**emb2742 – CTP synthase in Arabidopsis thaliana**

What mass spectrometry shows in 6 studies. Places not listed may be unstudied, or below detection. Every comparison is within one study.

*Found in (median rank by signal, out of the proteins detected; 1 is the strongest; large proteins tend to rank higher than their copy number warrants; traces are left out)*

mature pollen | no. 710 of 3700 (1 study)
seed | no. 1500 of 7800 (1 study)
whole plant | no. 4700 of 10000 (1 study)

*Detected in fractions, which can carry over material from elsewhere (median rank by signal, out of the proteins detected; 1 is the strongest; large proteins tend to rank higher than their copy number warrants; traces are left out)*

cell suspension culture, soluble fraction | no. 1100 of 6000 (1 study)
seed, polysomes | no. 1400 of 6400 (1 study)
seed, monosomes | no. 1400 of 5900 (1 study)

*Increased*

seeds of Arabidopsis thaliana accession Col-0 | imbibed (48 h) vs after-ripened seeds, monosomal fraction | 3.3× (n=3)
shoots of 14-day-old Arabidopsis thaliana seedlings grown on MS Gelzan plates | proUBQ10::sfGFP-MfnG (OMY-producing) vs wild type | 1.7× (n=3)